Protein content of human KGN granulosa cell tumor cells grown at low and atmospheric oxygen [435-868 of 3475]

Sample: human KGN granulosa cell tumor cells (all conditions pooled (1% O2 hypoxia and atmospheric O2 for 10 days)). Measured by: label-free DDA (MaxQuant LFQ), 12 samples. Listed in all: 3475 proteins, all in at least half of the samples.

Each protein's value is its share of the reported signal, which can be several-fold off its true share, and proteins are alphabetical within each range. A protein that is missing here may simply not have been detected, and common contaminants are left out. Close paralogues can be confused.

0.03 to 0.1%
ACOX3, Peroxisomal acyl-coenzyme A oxidase 3 [O15254]
ADH5, Alcohol dehydrogenase class-3 [P11766]
AKR1B1, Aldo-keto reductase family 1 member B1 [P15121]
AKR1C3, Aldo-keto reductase family 1 member C3 [P42330]
ALYREF, THO complex subunit 4 [Q86V81]
ANP32E, Acidic leucine-rich nuclear phosphoprotein 32 family member E [Q9BTT0]
AP2B1, AP-2 complex subunit beta [P63010]
APRT, Adenine phosphoribosyltransferase [P07741]
ARL6IP5, PRA1 family protein 3 [O75915]
ARPC1A, Actin related protein 2/3 complex subunit 1A [E9PF58]
ARPC1B, Actin-related protein 2/3 complex subunit 1B [O15143]
ARPC5, Actin-related protein 2/3 complex subunit 5 [O15511]
ATIC, Bifunctional purine biosynthesis protein ATIC [P31939]
ATP1A1, Sodium/potassium-transporting ATPase subunit alpha-1 [P05023]
ATP5PO, ATP synthase peripheral stalk subunit OSCP, mitochondrial [P48047]
BASP1, Brain acid soluble protein 1 [P80723]
CACYBP, Calcyclin-binding protein [Q9HB71]
CAPN2, Calpain-2 catalytic subunit [P17655]
CARHSP1, Calcium-regulated heat-stable protein 1 [Q9Y2V2]
CBX3, Chromobox protein homolog 3 [Q13185]
CLTA, Clathrin light chain A [P09496]
COPA, Coatomer subunit alpha [P53621]
COPB1, Coatomer subunit beta [P53618]
COPE, Coatomer subunit epsilon [O14579]
COX7A2, Cytochrome c oxidase subunit 7A2, mitochondrial [P14406]
DAD1, Dolichyl-diphosphooligosaccharide--protein glycosyltransferase subunit DAD1 [P61803]
DARS1, Aspartate--tRNA ligase, cytoplasmic [P14868]
DCTN2, Dynactin subunit 2 [Q13561]
DUT, Deoxyuridine 5'-triphosphate nucleotidohydrolase, mitochondrial [P33316]
ECE1, Endothelin-converting enzyme 1 [P42892]
EIF2S2, Eukaryotic translation initiation factor 2 subunit 2 [P20042]
EIF3A, Eukaryotic translation initiation factor 3 subunit A [Q14152]
EIF3C/EIF3CL, Eukaryotic translation initiation factor 3 subunit C [Q99613]
EIF4G1, Eukaryotic translation initiation factor 4 gamma 1 [E7EUU4]
EIF4H, Eukaryotic translation initiation factor 4H [Q15056]
ELAVL1, ELAV-like protein 1 [Q15717]
ELOC, Elongin-C [Q15369]
EPB41L2, Band 4.1-like protein 2 [O43491]
EPDR1, Mammalian ependymin-related protein 1 [Q9UM22]
ESD, S-formylglutathione hydrolase [P10768]
ETF1, Eukaryotic peptide chain release factor subunit 1 [P62495]
FAM114A1, Protein NOXP20 [Q8IWE2]
FKBP10, Peptidyl-prolyl cis-trans isomerase FKBP10 [Q96AY3]
FKBP2, Peptidyl-prolyl cis-trans isomerase FKBP2 [P26885]
FKBP3, Peptidyl-prolyl cis-trans isomerase FKBP3 [Q00688]
G3BP1, Ras GTPase-activating protein-binding protein 1 [Q13283]
G3BP2, Ras GTPase-activating protein-binding protein 2 [Q9UN86]
GARS1, Glycine--tRNA ligase [P41250]
GLRX, Glutaredoxin-1 [P35754]
GLRX3, Glutaredoxin-3 [O76003]
GNAI2, Guanine nucleotide-binding protein G(i) subunit alpha-2 [P04899]
GOT2, Aspartate aminotransferase, mitochondrial [P00505]
GRHPR, Glyoxylate reductase/hydroxypyruvate reductase [Q9UBQ7]
GSTO1, Glutathione S-transferase omega-1 [P78417]
H2AX, Histone H2AX [P16104]
HK1, Hexokinase-1 [P19367]
HMGB2, High mobility group protein B2 [P26583]
HNRNPR, Heterogeneous nuclear ribonucleoprotein R [O43390]
HNRNPUL2, Heterogeneous nuclear ribonucleoprotein U-like protein 2 [Q1KMD3]
HPRT1, Hypoxanthine-guanine phosphoribosyltransferase [P00492]
HSPH1, Heat shock protein 105 kDa [Q92598]
HYOU1, Hypoxia up-regulated protein 1 [Q9Y4L1]
IGFBP7, Insulin-like growth factor-binding protein 7 [Q16270]
ILF3, Interleukin enhancer-binding factor 3 [Q12906]
IMPDH2, Inosine-5'-monophosphate dehydrogenase 2 [P12268]
ITGA5, Integrin alpha-5 [P08648]
KHSRP, Far upstream element-binding protein 2 [Q92945]
KIF5B, Kinesin-1 heavy chain [P33176]
KPNA4, Importin subunit alpha-3 [O00629]
LIMA1, LIM domain and actin-binding protein 1 [Q9UHB6]
LMAN1, Protein ERGIC-53 [P49257]
LMAN2, Vesicular integral-membrane protein VIP36 [Q12907]
LMNB1, Lamin-B1 [P20700]
LMNB2, Lamin-B2 [Q03252]
LRPPRC, Leucine-rich PPR motif-containing protein, mitochondrial [P42704]
MAP1B, Microtubule-associated protein 1B [P46821]
MYH10, Myosin-10 [P35580]
MYO1C, Unconventional myosin-Ic [O00159]
MYOF, Myoferlin [Q9NZM1]
NPEPPS, Puromycin-sensitive aminopeptidase [P55786]
NUDC, Nuclear migration protein nudC [Q9Y266]
NUTF2, Nuclear transport factor 2 [P61970]
PA2G4, Proliferation-associated protein 2G4 [Q9UQ80]
PAFAH1B2, Platelet-activating factor acetylhydrolase IB subunit alpha2 [P68402]
PCNA, Proliferating cell nuclear antigen [P12004]
PDCD6IP, Programmed cell death 6-interacting protein [Q8WUM4]
PGD, 6-phosphogluconate dehydrogenase, decarboxylating [P52209]
PGRMC1, Membrane-associated progesterone receptor component 1 [O00264]
PHB2, Prohibitin-2 [Q99623]
PHGDH, D-3-phosphoglycerate dehydrogenase [O43175]
PNP, Purine nucleoside phosphorylase [P00491]
PPP2CA, Serine/threonine-protein phosphatase 2A catalytic subunit alpha isoform [P67775]
PRPF8, Pre-mRNA-processing-splicing factor 8 [Q6P2Q9]
PSMA3, Proteasome subunit alpha type-3 [P25788]
PSMD11, 26S proteasome non-ATPase regulatory subunit 11 [O00231]
PSMD13, 26S proteasome non-ATPase regulatory subunit 13 [Q9UNM6]
PSMD7, 26S proteasome non-ATPase regulatory subunit 7 [P51665]
PSME1, Proteasome activator complex subunit 1 [Q06323]
PTMA, Prothymosin alpha [P06454]
RAB2A, Ras-related protein Rab-2A [P61019]
RAB7A, Ras-related protein Rab-7a [P51149]
RANBP1, Ran-specific GTPase-activating protein [P43487]
RANGAP1, Ran GTPase-activating protein 1 [P46060]
RBBP7, Histone-binding protein RBBP7 [Q16576]
RBMX, RNA-binding motif protein, X chromosome [P38159]
REEP5, Receptor expression-enhancing protein 5 [Q00765]
RPL22L1, Ribosomal protein eL22-like [Q6P5R6]
RPL28, Large ribosomal subunit protein eL28 [P46779]
RPL30, Large ribosomal subunit protein eL30 [P62888]
RPL36, Large ribosomal subunit protein eL36 [Q9Y3U8]
RPS24, Small ribosomal subunit protein eS24 [P62847]
RTN3, Reticulon-3 [O95197]
S100A13, Protein S100-A13 [Q99584]
S100A16, Protein S100-A16 [Q96FQ6]
S100A2, Protein S100-A2 [P29034]
SAR1A, Small COPII coat GTPase SAR1A [Q9NR31]
SCP2, Sterol carrier protein 2 [P22307]
SEC23A, Protein transport protein Sec23A [Q15436]
SEC61B, Protein transport protein Sec61 subunit beta [P60468]
SEPTIN11, Septin-11 [Q9NVA2]
SEPTIN9, Septin-9 [Q9UHD8]
SF3B2, Splicing factor 3B subunit 2 [Q13435]
SKP1, S-phase kinase-associated protein 1 [P63208]
SLC25A3, Solute carrier family 25 member 3 [Q00325]
SRP9, Signal recognition particle 9 kDa protein [P49458]
SRSF6, Serine/arginine-rich splicing factor 6 [Q13247]
SSB, Lupus La protein [P05455]
ST13/ST13P5/ST13P4, Hsc70-interacting protein [P50502]
SUB1, Activated RNA polymerase II transcriptional coactivator p15 [P53999]
SURF4, Surfeit locus protein 4 [O15260]
TCP1, T-complex protein 1 subunit alpha [P17987]
TJP1, Tight junction protein 1 [Q07157]
TMED10, Transmembrane emp24 domain-containing protein 10 [P49755]
UBE2D3, Ubiquitin-conjugating enzyme E2 D3 [P61077]
UBE2I, SUMO-conjugating enzyme UBC9 [P63279]
UBE2V1, Ubiquitin-conjugating enzyme E2 variant 1 [Q13404]
VAMP3/VAMP2, Vesicle-associated membrane protein 3 [Q15836]
VAT1, Synaptic vesicle membrane protein VAT-1 homolog [Q99536]
VDAC2, Non-selective voltage-gated ion channel VDAC2 [P45880]
VDAC3, Non-selective voltage-gated ion channel VDAC3 [Q9Y277]
VPS35, Vacuolar protein sorting-associated protein 35 [Q96QK1]

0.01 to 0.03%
AARS1, Alanine--tRNA ligase, cytoplasmic [P49588]
ABCE1, ATP-binding cassette sub-family E member 1 [P61221]
ABRACL, Costars family protein ABRACL [Q9P1F3]
ACADVL, Very long-chain specific acyl-CoA dehydrogenase, mitochondrial [P49748]
ACAT1, Acetyl-CoA acetyltransferase, mitochondrial [P24752]
ACO1, Cytoplasmic aconitate hydratase [P21399]
AHCY, Adenosylhomocysteinase [P23526]
AHNAK2, Protein AHNAK2 [Q8IVF2]
AIMP1, Aminoacyl tRNA synthase complex-interacting multifunctional protein 1 [Q12904]
AK1, Adenylate kinase isoenzyme 1 [P00568]
AKR1A1, Aldo-keto reductase family 1 member A1 [P14550]
ALCAM, CD166 antigen [Q13740]
ANP32B, Acidic leucine-rich nuclear phosphoprotein 32 family member B [Q92688]
ANXA11, Annexin A11 [P50995]
ANXA4, Annexin A4 [P09525]
API5, Apoptosis inhibitor 5 [Q9BZZ5]
APMAP, Adipocyte plasma membrane-associated protein [Q9HDC9]
ARCN1, Coatomer subunit delta [P48444]
ARL3, ADP-ribosylation factor-like protein 3 [P36405]
ARL8B, ADP-ribosylation factor-like protein 8B [Q9NVJ2]
ARPC2, Actin-related protein 2/3 complex subunit 2 [O15144]
ARPC3, Actin-related protein 2/3 complex subunit 3 [O15145]
ATG9A, Autophagy-related protein 9A [Q7Z3C6]
ATOX1, Copper transport protein ATOX1 [O00244]
ATP2A2, Sarcoplasmic/endoplasmic reticulum calcium ATPase 2 [P16615]
ATP2B4, Plasma membrane calcium-transporting ATPase 4 [P23634]
ATP5F1D, ATP synthase F(1) complex subunit delta, mitochondrial [P30049]
ATP5IF1, ATPase inhibitor, mitochondrial [Q9UII2]
ATP5PB, ATP synthase peripheral stalk subunit b, mitochondrial [P24539]
ATP5PD, ATP synthase peripheral stalk subunit d, mitochondrial [O75947]
ATP6V1E1, V-type proton ATPase subunit E 1 [P36543]
BCAP31, B-cell receptor-associated protein 31 [P51572]
BLMH, Bleomycin hydrolase [Q13867]
BSG, Basigin [P35613]
BTF3, Transcription factor BTF3 [P20290]
BTF3L4, Transcription factor BTF3 homolog 4 [Q96K17]
BZW1, eIF5-mimic protein 2 [Q7L1Q6]
CAB39, Calcium-binding protein 39 [Q9Y376]
CAND1, Cullin-associated NEDD8-dissociated protein 1 [Q86VP6]
CAP2, Adenylyl cyclase-associated protein 2 [P40123]
CAPN1, Calpain-1 catalytic subunit [P07384]
CAPRIN1, Caprin-1 [Q14444]
CAPZA2, F-actin-capping protein subunit alpha-2 [P47755]
CAV2, Caveolin-2 [P51636]
CCAR2, Cell cycle and apoptosis regulator protein 2 [Q8N163]
CD151, CD151 antigen [P48509]
CD47, Leukocyte surface antigen CD47 [Q08722]
CDC37, Hsp90 co-chaperone Cdc37 [Q16543]
CDK1, Cyclin-dependent kinase 1 [P06493]
CFL2, Cofilin-2 [Q9Y281]
CKAP5, Cytoskeleton-associated protein 5 [Q14008]
CMPK1, UMP-CMP kinase [P30085]
COMT, Catechol O-methyltransferase [P21964]
COPB2, Coatomer subunit beta' [P35606]
COPG1, Coatomer subunit gamma-1 [Q9Y678]
COPS2, COP9 signalosome complex subunit 2 [P61201]
COPZ1, Coatomer subunit zeta-1 [P61923]
COX4I1, Cytochrome c oxidase subunit 4 isoform 1, mitochondrial [P13073]
COX5A, Cytochrome c oxidase subunit 5A, mitochondrial [P20674]
COX5B, Cytochrome c oxidase subunit 5B, mitochondrial [P10606]
CPNE1, Copine-1 [Q99829]
CPNE3, Copine-3 [O75131]
CPPED1, Serine/threonine-protein phosphatase CPPED1 [Q9BRF8]
CPSF6, Cleavage and polyadenylation specificity factor subunit 6 [Q16630]
CRIP2, Cysteine-rich protein 2 [P52943]
CSNK2A1/CSNK2A3, Casein kinase II subunit alpha [P68400]
CTNNA2, Catenin alpha-2 [P26232]
CTNND1, Catenin delta-1 [O60716]
CTSA, Lysosomal protective protein [P10619]
CTSZ, Cathepsin Z [Q9UBR2]
CTTN, Src substrate cortactin [Q14247]
CYB5B, Cytochrome b5 type B [O43169]
DBNL, Drebrin-like protein [Q9UJU6]
DCTN1, Dynactin subunit 1 [Q14203]
DDT/DDTL, D-dopachrome decarboxylase [P30046]
DDX17, Probable ATP-dependent RNA helicase DDX17 [Q92841]
DDX21, Nucleolar RNA helicase 2 [Q9NR30]
DHX15, ATP-dependent RNA helicase DHX15 [O43143]
DLST, Dihydrolipoyllysine-residue succinyltransferase component of 2-oxoglutarate dehydrogenase complex, mitochondrial [P36957]
DSP, Desmoplakin [P15924]
DST, Dystonin [Q03001]
DYNLRB1, Dynein light chain roadblock-type 1 [Q9NP97]
ECHS1, Enoyl-CoA hydratase, mitochondrial [P30084]
ECI2, Enoyl-CoA delta isomerase 2 [O75521]
EIF1AX/EIF1AY, Eukaryotic translation initiation factor 1A, X-chromosomal [P47813]
EIF2S1, Eukaryotic translation initiation factor 2 subunit 1 [P05198]
EIF2S3/EIF2S3B, Eukaryotic translation initiation factor 2 subunit 3 [P41091]
EIF3B, Eukaryotic translation initiation factor 3 subunit B [P55884]
EIF3G, Eukaryotic translation initiation factor 3 subunit G [O75821]
EIF3H, Eukaryotic translation initiation factor 3 subunit H [O15372]
EIF3I, Eukaryotic translation initiation factor 3 subunit I [Q13347]
EIF5, Eukaryotic translation initiation factor 5 [P55010]
EIF6, Eukaryotic translation initiation factor 6 [P56537]
EMD, Emerin [P50402]
ENAH, Protein enabled homolog [Q8N8S7]
EPHA2, Ephrin type-A receptor 2 [P29317]
EPRS1, Bifunctional glutamate/proline--tRNA ligase [P07814]
ERGIC1, Endoplasmic reticulum-Golgi intermediate compartment protein 1 [Q969X5]
ERLIN2, Erlin-2 [O94905]
EXOSC3, Exosome complex component RRP40 [Q9NQT5]
F3, Tissue factor [P13726]
FADS2, Acyl-CoA 6-desaturase [O95864]
FAM162A, Protein FAM162A [Q96A26]
FBL, rRNA 2'-O-methyltransferase fibrillarin [P22087]
FEN1, Flap endonuclease 1 [P39748]
FERMT2, Fermitin family homolog 2 [Q96AC1]
FHL2, Four and a half LIM domains protein 2 [Q14192]
FKBP9, Peptidyl-prolyl cis-trans isomerase FKBP9 [O95302]
FSTL1, Follistatin-related protein 1 [Q12841]
FUBP1, Far upstream element-binding protein 1 [Q96AE4]
FUS, RNA-binding protein FUS [P35637]
GCN1, Stalled ribosome sensor GCN1 [Q92616]
GLO1, Lactoylglutathione lyase [Q04760]
GLUD1/GLUD2, Glutamate dehydrogenase 1, mitochondrial [P00367]
GNA11, Guanine nucleotide-binding protein subunit alpha-11 [P29992]
GOLGB1, Golgin subfamily B member 1 [Q14789]
GPX8, Probable glutathione peroxidase 8 [Q8TED1]
GSDME, Gasdermin-E [O60443]
GSN, Gelsolin [P06396]
GSTK1, Glutathione S-transferase kappa 1 [Q9Y2Q3]
GSTM3, Glutathione S-transferase Mu 3 [P21266]
GTF2I, General transcription factor II-I [P78347]
H3C15, Histone H3.2 [Q71DI3]
HADHA, Trifunctional enzyme subunit alpha, mitochondrial [P40939]
HADHB, Trifunctional enzyme subunit beta, mitochondrial [P55084]
HDLBP, Vigilin [Q00341]
HEBP1, Heme-binding protein 1 [Q9NRV9]
HEXB, Beta-hexosaminidase subunit beta [P07686]
HMGA1, High mobility group protein HMG-I/HMG-Y [P17096]
HNRNPF, Heterogeneous nuclear ribonucleoprotein F [P52597]
HP1BP3, Heterochromatin protein 1-binding protein 3 [Q5SSJ5]
HSD17B10, 3-hydroxyacyl-CoA dehydrogenase type-2 [Q99714]
HSPA4, Heat shock 70 kDa protein 4 [P34932]
IARS1, Isoleucine--tRNA ligase, cytoplasmic [P41252]
IDH1, Isocitrate dehydrogenase [NADP] cytoplasmic [O75874]
ILK, Scaffold protein ILK [Q13418]
IMMT, MICOS complex subunit MIC60 [Q16891]
INF2, Inverted formin-2 [Q27J81]
IPO9, Importin-9 [Q96P70]
ITPA, Inosine triphosphate pyrophosphatase [Q9BY32]
JPT1, Jupiter microtubule associated homolog 1 [Q9UK76]
JPT2, Jupiter microtubule associated homolog 2 [Q9H910]
KARS1, Lysine--tRNA ligase [Q15046]
KLC1, Kinesin light chain 1 [Q07866]
KRT8, Keratin, type II cytoskeletal 8 [P05787]
KTN1, Kinectin [Q86UP2]
LAMB1, Laminin subunit beta-1 [P07942]
LAMC1, Laminin subunit gamma-1 [P11047]
LAP3, Cytosol aminopeptidase [P28838]
LGALS3, Galectin-3 [P17931]
LGALS3BP, Galectin-3-binding protein [Q08380]
LIMS1, LIM and senescent cell antigen-like-containing domain protein 1 [P48059]
LPP, Lipoma-preferred partner [Q93052]
LTA4H, Leukotriene A-4 hydrolase [P09960]
MANF, Mesencephalic astrocyte-derived neurotrophic factor [P55145]
MAPK1, Mitogen-activated protein kinase 1 [P28482]
MAPRE1, Microtubule-associated protein RP/EB family member 1 [Q15691]
MARS1, Methionine--tRNA ligase, cytoplasmic [P56192]
MGST3, Glutathione S-transferase 3, mitochondrial [O14880]
MTHFD1, C-1-tetrahydrofolate synthase, cytoplasmic [P11586]
MYDGF, Myeloid-derived growth factor [Q969H8]
MYH14, Myosin-14 [Q7Z406]
MYL9, Myosin regulatory light polypeptide 9 [P24844]
NAGK, N-acetyl-D-glucosamine kinase [Q9UJ70]
NAMPT, Nicotinamide phosphoribosyltransferase [P43490]
NANS, N-acetylneuraminate-9-phosphate synthase [Q9NR45]
NARS1, Asparagine--tRNA ligase, cytoplasmic [O43776]
NCEH1, Neutral cholesterol ester hydrolase 1 [Q6PIU2]
NDUFA5, NADH dehydrogenase [ubiquinone] 1 alpha subcomplex subunit 5 [Q16718]
NHLRC2, NHL repeat-containing protein 2 [Q8NBF2]
NIBAN1, Protein Niban 1 [Q9BZQ8]
NIT2, Omega-amidase NIT2 [Q9NQR4]
NME1, Nucleoside diphosphate kinase A [P15531]
NNMT, Nicotinamide N-methyltransferase [P40261]
NPC2, NPC intracellular cholesterol transporter 2 [P61916]
NPLOC4, Nuclear protein localization protein 4 homolog [Q8TAT6]
NUCB2, Nucleobindin-2 [P80303]
NUCKS1, Nuclear ubiquitous casein and cyclin-dependent kinase substrate 1 [Q9H1E3]
NUDT21, Cleavage and polyadenylation specificity factor subunit 5 [O43809]
NUMA1, Nuclear mitotic apparatus protein 1 [Q14980]
NUP93, Nuclear pore complex protein Nup93 [Q8N1F7]
OAT, Ornithine aminotransferase, mitochondrial [P04181]
OSTC, Oligosaccharyltransferase complex subunit OSTC [Q9NRP0]
P4HA2, Prolyl 4-hydroxylase subunit alpha-2 [O15460]
PABPC4, Polyadenylate-binding protein 4 [Q13310]
PAICS, Bifunctional phosphoribosylaminoimidazole carboxylase/phosphoribosylaminoimidazole succinocarboxamide synthetase [P22234]
PALLD, Palladin [Q8WX93]
PARP1, Poly [ADP-ribose] polymerase 1 [P09874]
PARVA, Alpha-parvin [Q9NVD7]
PCBD1, Pterin-4-alpha-carbinolamine dehydratase [P61457]
PDCD5, Programmed cell death protein 5 [O14737]
PDHB, Pyruvate dehydrogenase E1 component subunit beta, mitochondrial [P11177]
PFN2, Profilin [C9J0J7]
PGRMC2, Membrane-associated progesterone receptor component 2 [O15173]
PLOD1, Procollagen-lysine,2-oxoglutarate 5-dioxygenase 1 [Q02809]
PMPCA, Mitochondrial-processing peptidase subunit alpha [Q10713]
PPP1R12A, Protein phosphatase 1 regulatory subunit 12A [O14974]
PPP1R13L, RelA-associated inhibitor [Q8WUF5]
PRKAR1A, cAMP-dependent protein kinase type I-alpha regulatory subunit [P10644]
PRMT1, Protein arginine N-methyltransferase 1 [Q99873]
PRPS1, Ribose-phosphate pyrophosphokinase 1 [P60891]
PSAT1, Phosphoserine aminotransferase [Q9Y617]
PSMA1, Proteasome subunit alpha type-1 [P25786]
PSMA2, Proteasome subunit alpha type-2 [P25787]
PSMA4, Proteasome subunit alpha type-4 [P25789]
PSMB4, Proteasome subunit beta type-4 [P28070]
PSMB6, Proteasome subunit beta type-6 [P28072]
PSMB8, Proteasome subunit beta type-8 [P28062]
PSMC1, 26S proteasome regulatory subunit 4 [P62191]
PSMC3, 26S proteasome regulatory subunit 6A [P17980]
PSMC5, 26S proteasome regulatory subunit 8 [P62195]
PSMC6, 26S proteasome regulatory subunit 10B [P62333]
PSMD1, 26S proteasome non-ATPase regulatory subunit 1 [Q99460]
PSMD12, 26S proteasome non-ATPase regulatory subunit 12 [O00232]
PSMD6, 26S proteasome non-ATPase regulatory subunit 6 [Q15008]
PSME3, Proteasome activator complex subunit 3 [P61289]
PSPC1, Paraspeckle component 1 [Q8WXF1]
RAB14, Ras-related protein Rab-14 [P61106]
RAB5C, Ras-related protein Rab-5C [P51148]
RAD23B, UV excision repair protein RAD23 homolog B [P54727]
RARS1, Arginine--tRNA ligase, cytoplasmic [P54136]
RBBP4, Histone-binding protein RBBP4 [Q09028]
RCN2, Reticulocalbin-2 [Q14257]
RDX, Radixin [P35241]
REXO2, Oligoribonuclease, mitochondrial [Q9Y3B8]
RNPEP, Aminopeptidase B [Q9H4A4]
RPA3, Replication protein A 14 kDa subunit [P35244]
RPL36AL, Ribosomal protein eL42-like [Q969Q0]
RPL38, Large ribosomal subunit protein eL38 [P63173]
RRBP1, Ribosome-binding protein 1 [Q9P2E9]
RSU1, Ras suppressor protein 1 [Q15404]
RTRAF, RNA transcription, translation and transport factor protein [Q9Y224]
SARS1, Serine--tRNA ligase, cytoplasmic [P49591]
SCARB2, Lysosome membrane protein 2 [Q14108]
SCRN1, Secernin-1 [Q12765]
SDHA, Succinate dehydrogenase [ubiquinone] flavoprotein subunit, mitochondrial [P31040]
SEC13, Protein SEC13 homolog [P55735]
SEC22B, Vesicle-trafficking protein SEC22b [O75396]
SEC24D, Protein transport protein Sec24D [O94855]
SEC31A, Protein transport protein Sec31A [O94979]
SERPINE1, Plasminogen activator inhibitor 1 [P05121]
SH3BGRL, Adapter SH3BGRL [O75368]
SLC1A5, Neutral amino acid transporter B(0) [Q15758]
SLC2A1, Solute carrier family 2, facilitated glucose transporter member 1 [P11166]
SLC3A2, Amino acid transporter heavy chain SLC3A2 [P08195]
SMC3, Structural maintenance of chromosomes protein 3 [Q9UQE7]
SMS, Spermine synthase [P52788]
SND1, Staphylococcal nuclease domain-containing protein 1 [Q7KZF4]
SNRPC, U1 small nuclear ribonucleoprotein C [P09234]
SNRPD1, Small nuclear ribonucleoprotein Sm D1 [P62314]
SNRPD3, Small nuclear ribonucleoprotein Sm D3 [P62318]
SNRPE, Small nuclear ribonucleoprotein E [P62304]
SNU13, NHP2-like protein 1 [P55769]
SRSF10, Serine/arginine-rich splicing factor 10 [O75494]
SRSF9, Serine/arginine-rich splicing factor 9 [Q13242]
SSBP1, Single-stranded DNA-binding protein, mitochondrial [Q04837]
SSR1, Translocon-associated protein subunit alpha [P43307]
SSR3, Translocon-associated protein subunit gamma [Q9UNL2]
SSR4, Translocon-associated protein subunit delta [P51571]
STOML2, Stomatin-like protein 2, mitochondrial [Q9UJZ1]
STRAP, Serine-threonine kinase receptor-associated protein [Q9Y3F4]
STT3A, Dolichyl-diphosphooligosaccharide--protein glycosyltransferase subunit STT3A [P46977]
SUGT1, Protein SGT1 homolog [Q9Y2Z0]
TARDBP, TAR DNA-binding protein 43 [Q13148]
TARS1, Threonine--tRNA ligase 1, cytoplasmic [P26639]
TBCA, Tubulin-specific chaperone A [O75347]
TECR, Very-long-chain enoyl-CoA reductase [Q9NZ01]
THBS1, Thrombospondin-1 [P07996]
TMEM126A, Transmembrane protein 126A [Q9H061]
TMEM43, Transmembrane protein 43 [Q9BTV4]
TMOD3, Tropomodulin-3 [Q9NYL9]
TMPO, Lamina-associated polypeptide 2, isoform alpha [P42166]
TNKS1BP1, 182 kDa tankyrase-1-binding protein [Q9C0C2]
TNPO1, Transportin-1 [Q92973]
TNPO3, Transportin-3 [Q9Y5L0]
TRIM28, Transcription intermediary factor 1-beta [Q13263]
TTN, Titin [Q8WZ42]
TWF2, Twinfilin-2 [Q6IBS0]
TXNL1, Thioredoxin-like protein 1 [O43396]
U2AF1, Splicing factor U2AF 35 kDa subunit [Q01081]
UAP1, UDP-N-acetylhexosamine pyrophosphorylase [Q16222]
UBA2, SUMO-activating enzyme subunit 2 [Q9UBT2]
UBE2H, Ubiquitin-conjugating enzyme E2 H [P62256]
UBQLN1, Ubiquilin-1 [Q9UMX0]
UBXN1, UBX domain-containing protein 1 [Q04323]
UCHL3, Ubiquitin carboxyl-terminal hydrolase isozyme L3 [P15374]
UFM1, Ubiquitin-fold modifier 1 [P61960]
UGP2, UTP--glucose-1-phosphate uridylyltransferase [Q16851]
USP5, Ubiquitin carboxyl-terminal hydrolase 5 [P45974]
VARS1, Valine--tRNA ligase [P26640]
XPNPEP1, Xaa-Pro aminopeptidase 1 [Q9NQW7]
XPO1, Exportin-1 [O14980]
ZNF207, BUB3-interacting and GLEBS motif-containing protein ZNF207 [O43670]